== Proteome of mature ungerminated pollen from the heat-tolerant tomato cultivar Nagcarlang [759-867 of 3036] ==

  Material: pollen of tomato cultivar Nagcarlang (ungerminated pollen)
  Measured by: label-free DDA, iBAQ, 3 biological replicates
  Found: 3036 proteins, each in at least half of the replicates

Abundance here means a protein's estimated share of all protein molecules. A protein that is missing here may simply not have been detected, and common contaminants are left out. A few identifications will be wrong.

Solyc09g090700.1.1 Succinate semialdehyde dehydrogenase (AHRD V3.3 *** A0A2U1MA81_ARTAN) (CTI12_AA401910) [A0A2U1MA81] from Artemisia annua: 0.016%; Solyc03g034180.3.1 14-3-3-like protein (AHRD V3.3 *** A0A1U8F4U6_CAPAN) (T459_11659) [A0A1U8F4U6] from Capsicum annuum: 0.016%; Solyc06g071920.5.1 Glyceraldehyde-3-phosphate dehydrogenase (AHRD V3.11 *** tr (GAPC3) [A0A0F7JJ49] from Nicotiana benthamiana: 0.016%; Solyc03g118040.3.1 calnexin (Solyc03g118040.3.1calnexin): 0.016%; Solyc12g056420.2.1 Lysophospholipid acyltransferase.1 (Solyc12g056420.2.1Lysophospholipidacyltr): 0.016%; Solyc03g096810.3.1 TMPIT-like protein (AHRD V3.3 *** A0A2U1MUX7_ARTAN) (CTI12_AA334610) [A0A2U1MUX7] from Artemisia annua: 0.016%; Solyc10g077030.2.1 Proteasome subunit alpha type (AHRD V3.3 *** A0A0V0HS34_SOLCH) (A0A0V0HS34) from Solanum lycopersicum: 0.016%; Solyc05g013030.1.1 26S proteasome non-ATPase regulatory subunit .1 (Solyc05g013030.1.126Sproteasomenon-ATPas): 0.016%; Solyc10g008640.3.1 Diacylglycerol kinase (AHRD V3.3 *** A0A2G2YJ92_CAPAN) (T459_24918) [A0A2G2YJ92] from Capsicum annuum: 0.015%; Solyc10g079000.1.1 Calcium load-activated calcium channel (AHRD V3.3 *** A0A1U8FBW8_CAPAN) (T459_32734) [A0A1U8FBW8] from Capsicum annuum: 0.015%; Solyc12g008720.2.1 60S ribosomal protein L.1 (Solyc12g008720.2.160SribosomalproteinL.1): 0.015%; Solyc07g015970.3.1 Mitochondrial import receptor subunit TOM7.1 (Solyc07g015970.3.1Mitochondrialimportrec): 0.015%; Solyc10g086670.2.1 Adenine nucleotide alpha hydrolases-like superfamily protein (AHRD V3.3 *** A0A2U1NYH2_ARTAN) (CTI12_AA214050) [A0A2U1NYH2] from Artemisia annua: 0.015%; Solyc04g016360.3.1 S-formylglutathione hydrolase (AHRD V3.3 *** A0A2G2ZFA7_CAPAN) (T459_13695) [A0A2G2ZFA7] from Capsicum annuum: 0.015%; Solyc06g083620.3.1 26S proteasome regulatory subunit (AHRD V3.3 *** A8IHB3_CHLRE) (CHLRE_07g329700v5) [A8IHB3] from Chlamydomonas reinhardtii: 0.015%; Solyc04g014490.1.1 B-cell receptor-associated-like protein (AHRD V3.3 *** Q9FFJ0_ARATH) (MKP11.4) [Q9FFJ0] from Arabidopsis thaliana: 0.015%; Solyc02g062970.3.1 Xaa-Pro aminopeptidase 2 (Solyc02g062970.3.1Xaa-Proaminopeptidase2): 0.015%; Solyc05g056250.3.1 Aspartate--tRNA ligase, cytoplasmic (AHRD V3.3 *** A0A2G3ASG7_CAPCH) (Solyc05g056250.3.1Aspartate--tRNAligase): 0.015%; Solyc02g088930.4.1 furry (AHRD V3.3 *** AT5G08060.1) (Solyc02g088930.4.1furry(AHRDV3.3***AT5G0): 0.015%.
Solyc03g097470.3.1 3-oxoacyl-[acyl-carrier-protein] synthase 3 (AHRD V3.3 *** A0A2U1LL37_ARTAN) (CTI12_AA479070) [A0A2U1LL37] from Artemisia annua: 0.015%; Solyc04g005080.3.1 Pyruvate dehydrogenase .1 (Solyc04g005080.3.1Pyruvatedehydrogenase.): 0.015%; Solyc01g080930.4.1 3-hydroxyisobutyryl-CoA hydrolase.1 (Solyc01g080930.4.13-hydroxyisobutyryl-Co): 0.015%; Solyc10g054880.3.1 Translocon-associated protein subunit alpha (AHRD V3.3 *** A0A2G2YK39_CAPAN) (T459_25211) [A0A2G2YK39] from Capsicum annuum: 0.015%; Solyc01g097880.4.1 tRNA-specific adenosine deaminase, chloroplastic (AHRD V3.3 *** A0A2I0WQV8_9ASPA) (A0A2I0WQV8) from Dendrobium catenatum: 0.015%; Solyc10g080970.2.1 Bifunctional protein FolD 2 (AHRD V3.3 *** A0A1U8EB53_CAPAN) (T459_26413) [A0A1U8EB53] from Capsicum annuum: 0.014%; Solyc02g091830.3.1 Phosphotransferase (AHRD V3.3 *** A0A1Q3D4W8_CEPFO) (CFOL_v3_30910) [A0A1Q3D4W8] from Cephalotus follicularis: 0.014%; Solyc08g062190.3.1 Carbon-nitrogen hydrolase (AHRD V3.3 *** A0A200QEN6_9MAGN) (BVC80_901g38) [A0A200QEN6] from Macleaya cordata: 0.014%; Solyc03g115380.3.1 UDP-glucose 6-dehydrogenase (AHRD V3.3 *** A0A2G3CZ71_CAPCH) (A0A2G3CZ71): 0.014%; Solyc07g042220.2.1 Beta-galactosidase (AHRD V3.3 *** A0A2G3AC89_CAPAN) (T459_06948) [A0A2G3AC89] from Capsicum annuum: 0.014%; Solyc04g074480.3.1 DAHP synthase 2 precursor (Solyc04g074480.3.1DAHPsynthase2precursor): 0.014%; Solyc01g102730.3.1 NAD(P)-binding Rossmann-fold superfamily protein (AHRD V3.3 *** Q9ZVQ2_ARATH) (At2g02400) [Q9ZVQ2] from Arabidopsis thaliana: 0.014%; Solyc10g024370.3.1 Phospholipase D (AHRD V3.3 *** K4CZ56_SOLLC) (K4CZ56): 0.014%; Solyc02g078120.2.1 Eukaryotic translation initiation factor 3 subunit D (AHRD V3.3 *** A0A1U8FKT0_CAPAN) (T459_05543) [A0A1U8FKT0] from Capsicum annuum: 0.014%; Solyc05g013130.3.1 Transmembrane emp24 domain-containing protein p24delta9 (AHRD V3.3 *** A0A2G2YDC2_CAPAN) (T459_27233) [A0A2G2YDC2] from Capsicum annuum: 0.014%; Solyc01g111120.4.1 Triosephosphate isomerase (AHRD V3.3 *** A0A200Q3A8_9MAGN) (BVC80_8873g29) [A0A200Q3A8] from Macleaya cordata: 0.014%; Solyc11g070020.3.1 rhomboid family protein (AHRD V3.3 *** AT5G11810.1) (Solyc11g070020.3.1rhomboidfamilyprotein(): 0.014%; Solyc12g056530.2.1 Fructose-1,6-bisphosphatase (AHRD V3.3 *** A6N9A0_FLALI) (A6N9A0) from Flaveria linearis: 0.014%; Solyc01g109940.4.1 26S proteasome regulatory subunit (AHRD V3.11 *** tr (CHLRE_17g710150v5) [A8IR41] from Chlamydomonas reinhardtii: 0.014%.
Solyc08g079170.3.1 Hsp70-Hsp90 organizing protein.1 (Solyc08g079170.3.1Hsp70-Hsp90organizingp): 0.014%; Solyc10g052510.2.1 Isoflavone reductase homolog (AHRD V3.3 *** IFRH_SOLTU) (Solyc10g052510.2.1Isoflavonereductasehom): 0.014%; Solyc11g007940.2.1 Protein BT.1 (Solyc11g007940.2.1ProteinBT.1): 0.014%; Solyc03g097250.4.1 Low-density receptor-like protein (AHRD V3.3 *** Q8H0X5_ARATH) (MTG13.11) [Q8H0X5] from Arabidopsis thaliana: 0.014%; Solyc01g109850.3.1 Diaminopimelate decarboxylase (AHRD V3.3 *** B6T3H3_MAIZE) (B6T3H3) from Zea mays: 0.014%; Solyc06g049080.3.1 thioredoxin peroxidase 1 (Solyc06g049080.3.1thioredoxinperoxidase1): 0.014%; Solyc02g082220.3.1 Protein transport protein Sec24-like (AHRD V3.3 *** A0A1J3HPV9_NOCCA) (LC_TR6631_c0_g1_i1_g.22369) [A0A1J3HPV9] from Noccaea caerulescens: 0.014%; Solyc03g095360.3.1 Quinone oxidoreductase-like protein (AHRD V3.3 *** A0A2I0WF16_9ASPA) (MA16_Dca021626) [A0A2I0WF16] from Dendrobium catenatum: 0.014%; Solyc05g052080.1.1 Transmembrane protein (AHRD V3.3 *-* Q1PDZ2_ARATH) (At5g07490) [Q1PDZ2] from Arabidopsis thaliana: 0.014%; Solyc03g119040.3.1 LeArcA2 protein containing 7 WD40 repeats (Solyc03g119040.3.1LeArcA2proteincontaini): 0.014%; Solyc12g096560.2.1 Apyrase-like protein (AHRD V3.3 *** A0MWC2_TOBAC) (APY1) [A0MWC2] from Nicotiana tabacum: 0.014%; Solyc05g015497.1.1 Glucuronoxylan 4-O-methyltransferase.1 (Solyc05g015497.1.1Glucuronoxylan4-O-meth): 0.014%; Solyc06g060260.3.1 Stromal ascorbate peroxidase (AHRD V3.3 *** Q9TNL9_TOBAC) (LOC107792162) [Q9TNL9] from Nicotiana tabacum: 0.014%; Solyc01g095200.3.1 proteinase inhibitor 2 (Solyc01g095200.3.1proteinaseinhibitor2): 0.014%; Solyc10g082030.2.1 Peroxiredoxin (AHRD V3.3 *** Q9FE12_PHAVU) (2-Cys PRx) [Q9FE12] from Phaseolus vulgaris: 0.014%; Solyc06g083300.4.1 Nuclear transport factor 2 (NTF2) family protein with RNA binding (RRM-RBD-RNP motifs) domain-containing protein (AHRD V3.3 *** F4J8X6_ARATH) (At3g25150) [F4J8X6] from Arabidopsis thaliana: 0.014%; Solyc06g036430.3.1 Reticulon-like protein (AHRD V3.3 *** A0A2G3CWR7_CAPCH) (A0A2G3CWR7): 0.013%; Solyc01g007150.3.1 Coatomer subunit beta (AHRD V3.3 *** A0A1U8EGF1_CAPAN) (T459_03385) [A0A1U8EGF1] from Capsicum annuum: 0.013%; Solyc01g107700.4.1 Kynurenine formamidase (AHRD V3.3 *** A0A1J3JDK4_NOCCA) (MP_TR26825_c0_g1_i1_g.79867) [A0A1J3JDK4] from Noccaea caerulescens: 0.013%.
Solyc04g078380.3.1 MF.1 (Solyc04g078380.3.1MF.1): 0.013%; Solyc03g119880.3.1 early nodulin-like protein.1 (Solyc03g119880.3.1earlynodulin-likeprote): 0.013%; Solyc10g079880.2.1 Eukaryotic translation initiation factor 3 subunit E (AHRD V3.3 *** A0A2G3BH80_CAPCH) (A0A2G3BH80): 0.013%; Solyc05g051320.2.1 Per1-like (AHRD V3.3 *** A0A200PW77_9MAGN) (BVC80_8783g9) [A0A200PW77] from Macleaya cordata: 0.013%; Solyc12g009800.3.1 Purple acid phosphatase (AHRD V3.3 *** M1AD80_SOLTU) (LOC102601607) [M1AD80] from Solanum lycopersicum: 0.013%; Solyc10g079400.3.1 Villin (AHRD V3.3 *** A0A2P5EN25_TREOI) (TorRG33x02_172860) [A0A2P5EN25] from Trema orientale: 0.013%; Solyc03g006860.3.1 fructokinase (Solyc03g006860.3.1fructokinase): 0.013%; Solyc04g081490.3.1 beta-tubulin (Solyc04g081490.3.1beta-tubulin): 0.013%; Solyc10g079910.2.1 Nucleotide-sugar transporter family protein (AHRD V3.3 *** A0A2U1PWK4_ARTAN) (A0A2U1PWK4) from Artemisia annua: 0.013%; Solyc02g068450.3.1 V-type proton ATPase subunit F (AHRD V3.3 *** A0A1U8FKD8_CAPAN) (T459_04894) [A0A1U8FKD8] from Capsicum annuum: 0.013%; Solyc04g072860.4.1 Beta-D-xylosidase (AHRD V3.11 *** tr (SlArf) [H1AC33] from Solanum lycopersicum: 0.013%; Solyc06g073330.4.1 Lysine--tRNA ligase (AHRD V3.3 *** A0A2G2V3J7_CAPBA) (CQW23_32827) [A0A2G2V3J7] from Capsicum baccatum: 0.013%; Solyc10g079890.2.1 Calcium-binding EF-hand family protein (AHRD V3.3 *** A0A2U1NS17_ARTAN) (CTI12_AA235780) [A0A2U1NS17] from Artemisia annua: 0.013%; Solyc06g066730.3.1 Coatomer subunit beta (AHRD V3.3 *** A0A2U1PZP9_ARTAN) (CTI12_AA092800) [A0A2U1PZP9] from Artemisia annua: 0.013%; Solyc07g017860.3.1 Acetyl-coenzyme A synthetase (AHRD V3.3 *** A0A0K9R5X9_SPIOL) (A0A0K9R5X9): 0.013%; Solyc04g008760.3.1 Homoserine kinase (AHRD V3.3 *** A0A2G2X9A7_CAPBA) (CQW23_08564) [A0A2G2X9A7] from Capsicum baccatum: 0.013%; Solyc11g068670.2.1 Nicalin (AHRD V3.3 *** A0A2I4G6J6_9ROSI) (A0A2I4G6J6): 0.013%; Solyc01g057220.3.1 Pectinesterase (AHRD V3.3 *** A0A1Q3CE67_CEPFO) (CFOL_v3_21996) [A0A1Q3CE67] from Cephalotus follicularis: 0.013%; Solyc09g090720.3.1 26S proteasome non-ATPase regulatory subunit 13 (AHRD V3.3 *** B6TA88_MAIZE) (B6TA88) from Zea mays: 0.013%.
Solyc04g055170.3.1 annexin p35 (Solyc04g055170.3.1annexinp35): 0.013%; Solyc06g071700.1.1 Amine oxidase (AHRD V3.3 *** A0A2G2V6E4_CAPBA) (CQW23_31827) [A0A2G2V6E4] from Capsicum baccatum: 0.013%; Solyc04g080670.3.1 Inositol-pentakisphosphate 2-kinase (AHRD V3.3 *** A0A2G2W2M9_CAPBA) (CQW23_23054) [A0A2G2W2M9] from Capsicum baccatum: 0.013%; Solyc03g120410.3.1 Nucleotide-diphospho-sugar transferases superfamily protein (AHRD V3.3 *** AT1G64980.3) (Solyc03g120410.3.1Nucleotide-diphospho-s): 0.013%; Solyc10g074980.2.1 Vacuolar sorting receptor protein (AHRD V3.3 *** C6KI57_LILLO) (C6KI57) from Lilium longiflorum: 0.013%; Solyc08g014580.4.1 type I inositol polyphosphate 5-phosphatase 12-like (AHRD V3.3 *** A0A2I4G632_9ROSI) (LOC109005038) [A0A2I4G632] from Juglans regia: 0.012%; Solyc03g065340.3.1 Alpha-1,4 glucan phosphorylase (AHRD V3.3 *** A0A2G3CMG9_CAPCH) (Solyc03g065340.3.1Alpha-1): 0.012%; Solyc08g016170.3.1 3-oxoacyl-[acyl-carrier-protein] synthase (AHRD V3.3 *** A0A1J7GJV4_LUPAN) (TanjilG_19199) [A0A1J7GJV4] from Lupinus angustifolius: 0.012%; Solyc10g078490.2.1 ripening-related mRNA (Solyc10g078490.2.1ripening-relatedmRNA): 0.012%; Solyc04g009200.3.1 glutamate 1-semialdehyde 2,1-aminomutase (Solyc04g009200.3.1glutamate1-semialdehyd): 0.012%; Solyc11g042930.2.1 SKP1-like protein (AHRD V3.3 *** O82463_NICCL) (O82463) from Nicotiana clevelandii: 0.012%; Solyc05g013350.5.1 Peroxidase (AHRD V3.11 *** tr (K4BY56): 0.012%; Solyc02g068430.4.1 Choline-phosphate cytidylyltransferase (AHRD V3.3 *** A0A2I0V8H3_9ASPA) (MA16_Dca015697) [A0A2I0V8H3] from Dendrobium catenatum: 0.012%; Solyc10g083720.3.1 Pyruvate kinase (AHRD V3.3 *** A0A1U8EAH7_CAPAN) (T459_26128) [A0A1U8EAH7] from Capsicum annuum: 0.012%; Solyc08g062800.3.1 RNA helicase DEAD26 (Solyc08g062800.3.1RNAhelicaseDEAD26): 0.012%; Solyc10g074620.3.1 Cellulose synthase (AHRD V3.3 *** A0A200PS93_9MAGN) (BVC80_989g15) [A0A200PS93] from Macleaya cordata: 0.012%; Solyc04g049180.3.1 rhomboid-like protein 19 (AHRD V3.3 *** A0A2I4FB13_9ROSI) (LOC108997133) [A0A2I4FB13] from Juglans regia: 0.012%; Solyc05g056160.3.1 Proteasome subunit beta (AHRD V3.3 *** A0A2G3CJ01_CAPCH) (A0A2G3CJ01): 0.012%; Solyc01g098900.3.1 Protein YIPF (AHRD V3.3 *** A0A1U8DU83_CAPAN) (T459_33127) [A0A1U8DU83] from Capsicum annuum: 0.012%.
Solyc02g092000.3.1 transmembrane protein (AHRD V3.3 *** AT3G49720.3) (Solyc02g092000.3.1transmembraneprotein(A): 0.012%; Solyc07g047970.5.1 SEC12-like protein 2 (AHRD V3.11 *** tr (A0A2I4FW46): 0.012%; Solyc11g072690.2.1 LES294902 3-desoxy-D-manno octulosonic acid-8-phosphate synthase (Solyc11g072690.2.1LES2949023-desoxy-D-ma): 0.012%; Solyc03g032160.3.1 Ubiquitin domain-containing protein DSK2b (AHRD V3.3 *** A0A2G2ZM95_CAPAN) (T459_11508) [A0A2G2ZM95] from Capsicum annuum: 0.012%; Solyc04g055200.3.1 Asparagine synthetase (AHRD V3.3 *** Q8LJT6_STRHE) (AS) [Q8LJT6] from Striga hermonthica: 0.012%; Solyc06g036350.3.1 NADH-ubiquinone oxidoreductase-related protein (AHRD V3.3 *** A0A2U1N0L6_ARTAN) (CTI12_AA321160) [A0A2U1N0L6] from Artemisia annua: 0.012%; Solyc09g010460.3.1 Eukaryotic translation initiation factor 3 subunit A (AHRD V3.3 *** A0A2G2VY82_CAPBA) (CQW23_21494) [A0A2G2VY82] from Capsicum baccatum: 0.012%; Solyc03g098710.1.1 Kunitz-like protease inhibitor (AHRD V3.3 *** I6QIF0_HELAN) (PI) [I6QIF0] from Helianthus annuus: 0.012%; Solyc03g080160.4.1 Nascent polypeptide-associated complex subunit alpha-like protein (AHRD V3.11 *** tr (L195_g042919) [A0A2K3M7R5] from Trifolium pratense: 0.012%; Solyc01g006160.3.1 60S acidic ribosomal protein .1 (Solyc01g006160.3.160Sacidicribosomalprot): 0.012%; Solyc10g007950.4.1 Trehalose-6-phosphate synthase (AHRD V3.3 *** E5GC29_CUCME) (E5GC29) from Cucumis melo: 0.012%; Solyc09g091040.3.1 late embryogenesis abundant protein 2-like (AHRD V3.3 *** A0A2I4G2D7_9ROSI) (LOC109004100) [A0A2I4G2D7] from Juglans regia: 0.012%; Solyc04g049070.3.1 alpha glucosidase II (Solyc04g049070.3.1alphaglucosidaseII): 0.012%; Solyc01g058390.3.1 Galactokinase (AHRD V3.3 *** A0A2G3AJ57_CAPAN) (T459_02159) [A0A2G3AJ57] from Capsicum annuum: 0.012%.